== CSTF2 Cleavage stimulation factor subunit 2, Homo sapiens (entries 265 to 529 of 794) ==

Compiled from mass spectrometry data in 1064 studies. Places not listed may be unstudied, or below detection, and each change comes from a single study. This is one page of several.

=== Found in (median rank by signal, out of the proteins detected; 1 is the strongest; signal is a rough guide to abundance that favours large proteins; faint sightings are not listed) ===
SW620 cells [no. 1600 of 5000 (4 studies, 960 to 1800)]
SW1463 cells [no. 2100 of 8600 (1 study)]
Caco-2 cells (Homo sapiens with Severe acute respiratory syndrome coronavirus 2) [no. 1600 of 5100 (4 studies, 1500 to 1900)]
A1847 cells [no. 1500 of 4400 (1 study)]
LPS141 cells [no. 2100 of 8200 (1 study)]
hepatocyte-like cells [no. 1300 of 3300 (1 study)]
pluripotent stem cells [no. 1800 of 5600 (1 study)]
induced regulatory T cells [no. 1400 of 3500 (1 study)]
OMM2.5 cells [no. 1400 of 3400 (1 study)]
urothelial tumor cells [no. 1400 of 3700 (1 study)]
blastocyst [no. 1800 of 5800 (1 study)]
IGROV1 cells [no. 1700 of 5200 (1 study)]
enteroids [no. 1900 of 6300 (1 study)]
LNCaP-abl cells [no. 1000 of 1900 (1 study)]
DKFZ-BT40 cells [no. 1800 of 5600 (1 study)]
SU.86.86 cells [no. 2100 of 7900 (1 study)]
HFF-1 cells [no. 2000 of 7200 (2 studies, 1600 to 2500)]
colon organoids [no. 1400 of 3300 (3 studies, 860 to 2100)]
anterior lens capsule [no. 1800 of 5500 (1 study)]
breast tumor [no. 1600 of 4600 (5 studies, 1000 to 2100)]
umbilical vein endothelial cells [no. 1800 of 5600 (4 studies, 1500 to 2900)]
endothelial cells [no. 1200 of 2700 (2 studies, 540 to 1900)]
RCC4 cells [no. 1900 of 6300 (1 study)]
1321N1 cells [no. 2500 of 11000 (1 study)]
colon goblet cells [no. 2000 of 6800 (1 study)]
2-cell embryo [no. 1900 of 6100 (1 study)]
MCF-7 cells [no. 1700 of 5000 (27 studies, middle half 1200 to 2200)]
coronary artery endothelial cells [no. 1500 of 3900 (2 studies, 960 to 2100)]
VM-Cub-1 cells [no. 1200 of 2400 (1 study)]
MOLT-4 cells [no. 1800 of 5600 (2 studies, 1800 to 1900)]
MO3.13 cells [no. 1100 of 2000 (3 studies, 870 to 1700)]
PNT1A cells [no. 1800 of 5300 (1 study)]
kidney cortex [no. 1500 of 3600 (2 studies, 330 to 2600)]
brain organoids (Homo sapiens with Oropouche virus) [no. 1800 of 5200 (1 study)]
dermal fibroblasts [no. 1800 of 5400 (6 studies, 760 to 2300)]
N/TERT keratinocytes [no. 1700 of 4700 (1 study)]
Caco-2 cells [no. 1800 of 5200 (5 studies, 1500 to 2700)]
MEG-01 cells [no. 2100 of 7300 (2 studies, 2000 to 2200)]
embryonic stem cells [no. 2100 of 7100 (6 studies, 640 to 3800)]
cancer cell lines [no. 2100 of 6900 (2 studies, 2000 to 2200)]
H1944 cells [no. 1300 of 2700 (1 study)]
epidermis [no. 1300 of 2600 (1 study)]
JeKo-1 cells [no. 1900 of 5500 (1 study)]
BT12 cells [no. 1200 of 2400 (1 study)]
BxPC-3 cells [no. 1200 of 2400 (1 study)]
honeycomb cyst airway [no. 1500 of 3500 (1 study)]
spleen [no. 1400 of 3200 (1 study)]
NB1 cells [no. 2300 of 8300 (2 studies, 1800 to 2800)]
iPSC-derived myoblasts [no. 1900 of 5700 (1 study)]
U1 cells (Homo sapiens with Human immunodeficiency virus 1) [no. 2000 of 6400 (1 study)]
small airway [no. 1300 of 2600 (1 study)]
WaGa cells (Homo sapiens with Merkel cell polyomavirus) [no. 1700 of 4200 (1 study)]
valve interstitial cells [no. 2200 of 7600 (1 study)]
colorectal tumor [no. 2000 of 6100 (3 studies, 1600 to 2100)]
OV231 cells [no. 2200 of 7200 (1 study)]
AML cells [no. 2000 of 5800 (4 studies, 760 to 3300)]
DKFZ-BT66 cells [no. 1900 of 5700 (1 study)]
H4 neuroglioma cells [no. 1500 of 3500 (1 study)]
PANC-1 and stellate cell co-culture [no. 1200 of 2200 (1 study)]
RPE1 cells [no. 1600 of 3800 (4 studies, 1200 to 1900)]
SIG-M5 cells [no. 2000 of 5800 (1 study)]
SK-OV-3 cells [no. 1500 of 3400 (6 studies, 230 to 3000)]
hepatic progenitor cells [no. 1500 of 3400 (1 study)]
T-ALL cells [no. 1800 of 4800 (2 studies, 870 to 2700)]
2102Ep cells [no. 1500 of 3200 (1 study)]
esophagus [no. 1800 of 4600 (4 studies, 1300 to 2400)]
cardiac fibroblasts [no. 1600 of 3900 (1 study)]
786-O cells [no. 1100 of 1600 (1 study)]
1BR3-hTERT cells [no. 2200 of 7400 (1 study)]
CD4+ CAR-T cells [no. 1900 of 5100 (1 study)]
HCCLM3 cells [no. 2000 of 5800 (1 study)]
monocyte-derived mature dendritic cells (Homo sapiens with Human alphaherpesvirus 2) [no. 1600 of 3900 (1 study)]
Hs 578T cells [no. 2000 of 5800 (1 study)]
cardiac organoids [no. 1900 of 5200 (2 studies, 1500 to 2300)]
HBEC3-KT cells [no. 1800 of 4600 (1 study)]
T-REx-293 cells [no. 2200 of 7100 (2 studies, 930 to 3500)]
SUIT-2 cells [no. 1300 of 2500 (1 study)]
Ishikawa cells [no. 1700 of 3900 (1 study)]
ovarian carcinoma [no. 1800 of 4400 (1 study)]
ReN-derived astrocytes [no. 1300 of 2300 (1 study)]
HT-1080 cells [no. 1900 of 5000 (5 studies, 1400 to 2400)]
HPDE cells [no. 1300 of 2500 (1 study)]
astrocytes [no. 1700 of 4000 (3 studies, 1200 to 2700)]
22Rv1 cells [no. 1900 of 5100 (8 studies, middle half 760 to 2200)]
BT40 cells [no. 1800 of 4600 (1 study)]
A549-ACE2 cells (Homo sapiens with Severe acute respiratory syndrome-related coronavirus) [no. 2000 of 5700 (1 study)]
naive B cells [no. 1500 of 3300 (2 studies, 1200 to 1900)]
OVSAHO cells [no. 1900 of 5000 (1 study)]
CHLA-266 cells [no. 1400 of 2700 (1 study)]
LGG275 astrocytoma cells [no. 2000 of 5300 (1 study)]
memory T cells [no. 2000 of 5500 (1 study)]
kidney organoids [no. 1700 of 3800 (2 studies, 1300 to 2100)]
CuFi-5 cells [no. 1600 of 3700 (1 study)]
UM-UC-3 cells [no. 1700 of 4100 (2 studies, 1400 to 2100)]
iPSC-derived macrophages [no. 2000 of 5300 (3 studies, 1300 to 2200)]
SQ20B cells [no. 1600 of 3200 (1 study)]
OECM-1 cells [no. 2200 of 6700 (1 study)]
synovial fibroblasts [no. 1800 of 4100 (2 studies, 910 to 2600)]
Flp-In T-REx 293 cells [no. 2500 of 8300 (1 study)]
RH36 cells [no. 1800 of 4300 (1 study)]
IMR-32 cells [no. 1600 of 3200 (1 study)]
RERF-LC-KJ cells [no. 1600 of 3300 (1 study)]
trophectoderm stem cells [no. 1500 of 3000 (1 study)]
breast [no. 2300 of 6600 (2 studies, 1900 to 2700)]
Caki-1 cells [no. 1500 of 2800 (2 studies, 900 to 2100)]
monocyte-derived mature dendritic cells (Homo sapiens with Human alphaherpesvirus 1) [no. 1800 of 3900 (1 study)]
CD34+ hematopoietic stem/progenitor cells [no. 2400 of 7000 (1 study)]
OCI-AML3 cells [no. 1900 of 4300 (3 studies, 1700 to 2700)]
MM6 cells [no. 2200 of 5900 (1 study)]
A549 cells (Homo sapiens with Severe acute respiratory syndrome coronavirus 2) [no. 1800 of 4100 (4 studies, 1600 to 2800)]
bone marrow mesenchymal stromal cells [no. 2200 of 5800 (1 study)]
bone marrow mesenchymal progenitor cells [no. 1700 of 3500 (1 study)]
PLB-985 cells [no. 2200 of 5900 (1 study)]
naive T cells [no. 2100 of 5400 (1 study)]
cerebral organoids [no. 2400 of 6800 (5 studies, 1600 to 4300)]
LOUCY cells [no. 1700 of 3600 (1 study)]
SK-MEL-28 cells [no. 2400 of 7000 (2 studies, 1500 to 3400)]
A549-hACE2 cells [no. 2400 of 6700 (1 study)]
CD8+ T cells [no. 1400 of 2500 (2 studies, 1300 to 1600)]
dermal microvascular endothelial cells [no. 2400 of 6700 (2 studies, 940 to 3800)]
neural stem cell spheroids [no. 1500 of 2600 (1 study)]
Hs 766T cells [no. 1500 of 2700 (1 study)]
A549-hACE2 cells (Homo sapiens with Severe acute respiratory syndrome coronavirus 2) [no. 2400 of 6700 (1 study)]
pluripotent stem cell-derived neurons [no. 1900 of 4100 (1 study)]
articular chondrocytes [no. 2500 of 7200 (1 study)]
A-498 cells [no. 2100 of 5300 (2 studies, 2000 to 2300)]
germinal vesicle oocytes [no. 2300 of 6000 (1 study)]
thymus [no. 1600 of 3100 (1 study)]
nasal epithelium ALI culture [no. 1900 of 4300 (1 study)]
COR-L24 cells [no. 2700 of 8500 (1 study)]
THP-1 cells (Homo sapiens with Mycobacterium marinum) [no. 1600 of 3100 (1 study)]
SCC61 cells [no. 1700 of 3300 (1 study)]
brainstem organoids [no. 1600 of 3000 (1 study)]
HFFF2 cells (Homo sapiens with Human betaherpesvirus 5) [no. 2400 of 6800 (1 study)]
nasal epithelium ALI culture (Homo sapiens with Severe acute respiratory syndrome coronavirus 2) [no. 1900 of 4300 (1 study)]
mature monocyte-derived dendritic cells (Homo sapiens with human herpesvirus 2) [no. 1800 of 3800 (1 study)]
HEL92.1.7 cells [no. 2300 of 5800 (1 study)]
keratinocytes [no. 1900 of 4100 (6 studies, 240 to 3000)]
pancreatic tumor [no. 2700 of 8200 (2 studies, 2400 to 3000)]
SNU-C5 cells (Homo sapiens with Escherichia coli) [no. 2900 of 9100 (1 study)]
Ewing sarcoma cells [no. 2600 of 7300 (1 study)]
C-28/I2 cells [no. 1900 of 3800 (1 study)]
PL-21 cells [no. 2300 of 5700 (1 study)]
skin [no. 2100 of 5000 (4 studies, 1800 to 2700)]
liver sinusoidal endothelial cells [no. 2500 of 6800 (1 study)]
SD-1 cells [no. 2300 of 5700 (1 study)]
cortical neurons [no. 1400 of 2200 (1 study)]
lung tumor [no. 2200 of 5100 (4 studies, 2000 to 2800)]
cardiac microtissues [no. 1600 of 2800 (1 study)]
NB4 cells [no. 2100 of 4900 (2 studies, 2000 to 2200)]
HaCaT cells (Homo sapiens with Human alphaherpesvirus 1) [no. 2300 of 5800 (1 study)]
Ewing sarcoma xenograft tumors (Homo sapiens with Mus musculus) [no. 2300 of 5600 (1 study)]
KG-1a cells [no. 2300 of 6000 (1 study)]
BLM cells [no. 2700 of 7700 (1 study)]
low-grade serous ovarian carcinoma cell lines [no. 2300 of 5500 (1 study)]
TEX cells [no. 2500 of 6800 (1 study)]
dentate gyrus [no. 2100 of 4900 (1 study)]
MKL-1 cells (Homo sapiens with Merkel cell polyomavirus) [no. 1900 of 3900 (1 study)]
induced neurons [no. 2500 of 6700 (4 studies, 1700 to 3100)]
patient-derived glioblastoma cells [no. 2000 of 4100 (1 study)]
RS4;11 cells [no. 2300 of 5800 (1 study)]
RPTEC/TERT1 cells [no. 1800 of 3300 (2 studies, 1600 to 1900)]
SNU-C5 cells [no. 2700 of 8000 (1 study)]
monocytes [no. 1800 of 3400 (2 studies, 1500 to 2100)]
HPAF-II cells [no. 1900 of 3800 (2 studies, 1400 to 2400)]
HSMM-C3 cells [no. 2000 of 4100 (1 study)]
SET-2 cells [no. 2400 of 5900 (1 study)]
monocyte-derived mature dendritic cells [no. 1900 of 3900 (1 study)]
CD4+CCR6+ T cells [no. 2200 of 5000 (1 study)]
exocrine pancreas [no. 2400 of 5800 (2 studies, 2200 to 2500)]
left ventricle myocardium [no. 1700 of 2800 (1 study)]
HMEC-1 cells [no. 1800 of 3300 (1 study)]
bone marrow leukemic blasts [no. 1500 of 2200 (1 study)]
iPSC-derived neural cells [no. 2800 of 8300 (1 study)]
monocyte-derived macrophages [no. 2400 of 5800 (5 studies, 1400 to 3200)]
urothelial tumoroids [no. 1900 of 3800 (1 study)]
blood neutrophils [no. 2000 of 4100 (4 studies, 1400 to 2900)]
KG-1 cells [no. 2400 of 6000 (1 study)]
HFFF-TERT fibroblasts (Homo sapiens with Human betaherpesvirus 5) [no. 2600 of 7000 (2 studies, 2200 to 3100)]
1411H cells [no. 1400 of 2100 (1 study)]
SNU-423 cells [no. 2600 of 6600 (1 study)]
PL45 cells [no. 1600 of 2500 (1 study)]
brain [no. 2400 of 5700 (2 studies, 2100 to 2700)]
ascending colon [no. 1500 of 2300 (1 study)]
CFPAC-1 cells [no. 1500 of 2300 (1 study)]
pericytes (Homo sapiens with Human immunodeficiency virus 1 with Severe acute respiratory syndrome coronavirus 2) [no. 2600 of 6500 (1 study)]
pancreas [no. 2500 of 6200 (3 studies, 1200 to 3100)]
UT-7 cells [no. 2400 of 5900 (1 study)]
telencephalic organoids [no. 2400 of 5900 (1 study)]
iPSC-derived neurons [no. 2600 of 6600 (3 studies, 1700 to 3400)]
ChiPS4 cells [no. 2000 of 3900 (1 study)]
glioblastoma primary cells [no. 1800 of 3200 (1 study)]
foreskin fibroblasts [no. 2300 of 5100 (2 studies, 1900 to 2600)]
astrocytes (Homo sapiens with Severe acute respiratory syndrome coronavirus 2) [no. 2400 of 5600 (1 study)]
OCI-AML5 cells [no. 2400 of 5900 (1 study)]
gingival crevicular fluid (Homo sapiens with microbial community) [no. 1600 of 2500 (1 study)]
lentoid bodies [no. 3000 of 8700 (1 study)]
HEK293T cells (Homo sapiens with Severe acute respiratory syndrome coronavirus 2) [no. 2300 of 5200 (1 study)]
Mono-Mac-6 cells [no. 2500 of 6000 (1 study)]
pericytes (Homo sapiens with Severe acute respiratory syndrome coronavirus 2) [no. 2600 of 6500 (1 study)]
ALL-SIL cells [no. 1800 of 3300 (1 study)]
PEO1 cells [no. 2500 of 6300 (1 study)]
MRC-5 cells [no. 2200 of 4700 (2 studies, 1700 to 2700)]
tumor pericytes [no. 2400 of 5600 (1 study)]
NALM-6 cells [no. 2900 of 8100 (1 study)]
trophoblast stem cells [no. 2300 of 5200 (2 studies, 2100 to 2600)]
pancreatic cancer cells [no. 2700 of 7000 (2 studies, 2600 to 2900)]
skin fibroblasts [no. 2200 of 4400 (7 studies, 1100 to 3100)]
mesenchymal stem cells [no. 2700 of 6900 (2 studies, 2600 to 2800)]
fibroblasts [no. 2700 of 6800 (5 studies, 1900 to 4400)]
mature monocyte-derived dendritic cells (Homo sapiens with human herpesvirus 1) [no. 2000 of 3800 (1 study)]
neuroepithelial stem cells [no. 1900 of 3200 (1 study)]
adipose-derived stem cells [no. 1800 of 3100 (1 study)]
ECRF24 cells [no. 1900 of 3300 (1 study)]
H1792 cells [no. 1800 of 2900 (1 study)]
AML blasts [no. 2500 of 5800 (2 studies, 2000 to 3000)]
HFFF-TERT fibroblasts [no. 2700 of 6900 (2 studies, 2200 to 3300)]
JSQ-3 cells [no. 1900 of 3300 (1 study)]
iPSC-derived midbrain dopaminergic neurons [no. 2700 of 6800 (2 studies, 2300 to 3200)]
CaOV3 cells [no. 2300 of 5000 (1 study)]
OCI-Ly1 cells [no. 2900 of 7900 (1 study)]
bladder cancer cell lines [no. 2300 of 4900 (1 study)]
pancreatic stellate cells [no. 2200 of 4200 (1 study)]
kidney tubulointerstitium [no. 2700 of 6800 (1 study)]
liver [no. 2400 of 5300 (7 studies, 860 to 3200)]
testis [no. 2500 of 5700 (1 study)]
CCRF-CEM cells [no. 2000 of 3600 (1 study)]
CD34+ bone marrow cells [no. 2100 of 4100 (1 study)]
pancreatic islets [no. 2300 of 4700 (3 studies, 1500 to 2400)]
endometrium [no. 2100 of 4000 (1 study)]
HFFF-TERT fibroblasts (Homo sapiens with human cytomegalovirus) [no. 2600 of 5800 (1 study)]
SeAx cells [no. 2000 of 3500 (1 study)]
SKM-1 cells [no. 2600 of 6000 (1 study)]
OV81.2 cells [no. 2900 of 7200 (1 study)]
bone marrow stromal stem cells [no. 2100 of 3700 (1 study)]
kidney [no. 1900 of 3000 (2 studies, 1400 to 2300)]
KARPAS-45 cells [no. 2000 of 3400 (1 study)]
KGN cells [no. 2200 of 4100 (3 studies, 1400 to 2300)]
neutrophils [no. 2400 of 5000 (1 study)]
differentiated neurons [no. 1900 of 3200 (1 study)]
epidermis of skin equivalent [no. 2100 of 3700 (1 study)]
glioblastoma tumor [no. 1900 of 3100 (1 study)]
HFFF-TERT fibroblasts (Homo sapiens with Vaccinia virus) [no. 2900 of 6900 (2 studies, 2200 to 3600)]
lung [no. 2900 of 7300 (4 studies, 2200 to 3500)]
iPSC-derived neuronal cells [no. 3000 of 7600 (1 study)]
colon [no. 2300 of 4600 (4 studies, 2100 to 2700)]
EOL-1 cells [no. 2600 of 5900 (1 study)]
K029A cells [no. 2800 of 6600 (1 study)]
iPSC-derived cardiac cells [no. 2900 of 6800 (1 study)]
MRC-5 cells (Homo sapiens with Simian adenovirus Y25 with Severe acute respiratory syndrome coronavirus 2) [no. 2700 of 5900 (1 study)]
neurons [no. 2600 of 5800 (1 study)]
iPSC-derived microglia [no. 2800 of 6500 (1 study)]
pancreatic duct-like organoids [no. 2500 of 5200 (2 studies, 2300 to 2700)]
MCF7 and T47D cells [no. 3000 of 7400 (1 study)]
astrocytes (Homo sapiens with Human immunodeficiency virus 1 with Severe acute respiratory syndrome coronavirus 2) [no. 2600 of 5600 (1 study)]
skeletal muscle myotubes [no. 2000 of 3300 (1 study)]
double-positive cells [no. 2700 of 5800 (1 study)]
OKF6/TERT1 cells [no. 2300 of 4100 (1 study)]
intrahepatic cholangiocarcinoma cell lines [no. 1800 of 2700 (1 study)]
left atrium [no. 2600 of 5300 (1 study)]
diffuse intrinsic pontine glioma cells [no. 1800 of 2600 (1 study)]
HSB-2 cells [no. 2000 of 3300 (1 study)]
Caki-2 cells [no. 2000 of 3300 (1 study)]
hepatic stellate cells [no. 2800 of 6400 (1 study)]
ME-1 cells [no. 2700 of 5800 (1 study)]